**Glycolate oxidase iron-sulfur subunit (glcF), Escherichia coli**

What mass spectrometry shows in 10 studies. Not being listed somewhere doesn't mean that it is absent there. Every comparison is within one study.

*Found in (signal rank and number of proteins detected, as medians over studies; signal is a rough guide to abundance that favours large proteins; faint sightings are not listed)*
• cultured cells  no. 1100 of 2200 (6 studies, 530 to 1500)

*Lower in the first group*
• fur deletion vs wild type, anaerobic growth, in uropathogenic Escherichia coli CFT073 cells grown in MOPS glucose minimal medium: 4.3-fold (n=3)
• aerobic vs anaerobic growth, wild type, in uropathogenic Escherichia coli CFT073 cells grown in MOPS glucose minimal medium: 2-fold (n=3)
• sdsR deletion vs wild type, in Escherichia coli K-12 MG1655 cells grown in Gutnick minimal medium and nitrogen-starved for 24 h: 1.4-fold (n=3)
• hfq deletion vs wild type, in Escherichia coli K-12 MG1655 cells grown in Gutnick minimal medium and nitrogen-starved for 24 h: 1.5-fold (n=3)
• nitroxoline-resistant mutant M1 vs wild type, in Escherichia coli ATCC 25922 grown to early stationary phase in Mueller-Hinton broth: 1.9-fold (n=4)
• nitroxoline-resistant mutant M7 vs wild type, in Escherichia coli ATCC 25922 grown to early stationary phase in Mueller-Hinton broth: 1.6-fold (n=4)
• corramycin (0.125x MIC) vs DMSO, in Escherichia coli ATCC 25922 cells grown in LB to early stationary phase: 5.7-fold (n=4)
• tolC ybjP double deletion vs wild type, exponential phase, in Escherichia coli BW25113 cells grown in Mueller Hinton broth, exponential phase: 3-fold (n=3)
• tolC ybjP double deletion vs wild type, stationary phase, in Escherichia coli BW25113 cells grown in Mueller Hinton broth, stationary phase: 1.6-fold (n=3)
• tsp deletion vs wild type, in Escherichia coli K-12 MG1655 cells in late stationary phase LB culture: 2-fold (n=3)

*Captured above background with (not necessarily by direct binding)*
• XP probe pull-down vs DMSO without probe, in avidin pull-downs from Escherichia coli K12 cells: quantified only in XP probe (n=4)